# C4B63_2g1634c, Uncharacterized protein, Trypanosoma cruzi

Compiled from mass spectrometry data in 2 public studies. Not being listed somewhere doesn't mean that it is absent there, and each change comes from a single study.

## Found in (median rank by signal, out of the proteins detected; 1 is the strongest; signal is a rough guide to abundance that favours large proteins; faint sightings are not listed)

cultured cells (Trypanosoma cruzi with Rattus norvegicus) | #460 of 3100 (1 study)
trypomastigotes | #790 of 2300 (1 study)
cultured cells | #1200 of 3200 (1 study)

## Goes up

metacyclic trypomastigotes vs epimastigotes [Trypanosoma cruzi Sylvio X10 metacyclic trypomastigotes purified from culture vs Trypanosoma cruzi Sylvio X10 epimastigotes from axenic culture]: 3.5-fold (n=4)
amastigotes vs epimastigotes [Trypanosoma cruzi Sylvio X10 amastigotes purified from infected H9-C2 cardiomyocyte cultures vs Trypanosoma cruzi Sylvio X10 epimastigotes from axenic culture]: 3.1-fold (n=4)
cell-derived trypomastigotes vs epimastigotes [Trypanosoma cruzi Sylvio X10 cell culture-derived trypomastigotes from infected H9-C2 cardiomyocyte cultures vs Trypanosoma cruzi Sylvio X10 epimastigotes from axenic culture]: 2.1-fold (n=4)